## Ciao2b – Cytosolic iron-sulfur assembly component 2B, Rattus norvegicus

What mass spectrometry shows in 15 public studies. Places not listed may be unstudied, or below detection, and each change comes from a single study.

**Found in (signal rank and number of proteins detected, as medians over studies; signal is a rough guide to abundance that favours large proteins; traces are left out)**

- cardiomyocytes  #1600 of 3000 (1 study)
- heart  #2400 of 5500 (2 studies, 1700 to 3000)
- cardiac fibroblasts  #1800 of 2800 (1 study)
- INS-1 cells  #2500 of 4600 (1 study)
- kidney  #3200 of 7300 (3 studies, 3000 to 4300)
- kidney tubules  #2900 of 5900 (1 study)
- lung  #3300 of 7600 (2 studies, 3100 to 3500)
- astrocytes  #2400 of 3700 (1 study)
- INS-1E cells  #4000 of 10000 (1 study)
- cortical neurons  #2700 of 4700 (1 study)
- testis  #3400 of 5600 (1 study)
- hippocampus  #4500 of 8000 (3 studies, 2800 to 6800)
- glomerulus  #4000 of 6200 (1 study)
- bone marrow mesenchymal stromal cells  #4900 of 7300 (1 study)

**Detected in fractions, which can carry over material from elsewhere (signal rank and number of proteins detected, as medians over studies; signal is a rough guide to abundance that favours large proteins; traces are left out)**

- INS-1E cells, cytoplasm  #1800 of 6800 (1 study)

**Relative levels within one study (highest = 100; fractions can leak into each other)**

- fractions of INS-1E cells: cytoplasm 100, whole 30, membranes 6, nucleus 4

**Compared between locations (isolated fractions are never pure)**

- cytoplasm vs total lysate, in Rattus norvegicus INS-1E cells: 2.2x higher (n=3)
- membrane fraction vs total lysate, in Rattus norvegicus INS-1E cells: 5.4x lower (n=3)
- nucleus vs total lysate, in Rattus norvegicus INS-1E cells: 8.1x lower (n=3)